MES16, pFDCC methylesterase MES16, Arabidopsis thaliana

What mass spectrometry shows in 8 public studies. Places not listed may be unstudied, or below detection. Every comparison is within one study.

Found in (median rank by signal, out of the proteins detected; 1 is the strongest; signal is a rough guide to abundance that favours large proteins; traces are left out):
seed  rank 1900 of 7800 (1 study)
whole plant  rank 2600 of 7500 (2 studies, 2000 to 3200)
leaf  rank 2500 of 4300 (1 study)
seedling  rank 3500 of 5900 (2 studies, 3200 to 3800)

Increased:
whole Arabidopsis thaliana plants; var1-1 mutant vs wild type, under cold stress at 12 °C: 7.5x (n=3)
Arabidopsis thaliana plants; carbon starvation vs control with carbon, in atg5 knockout: quantified only in atg5 carbon starvation (n=4)
Arabidopsis thaliana plants; carbon starvation vs control with carbon, in atg8 nine-gene mutant: quantified only in atg8 carbon starvation (n=4)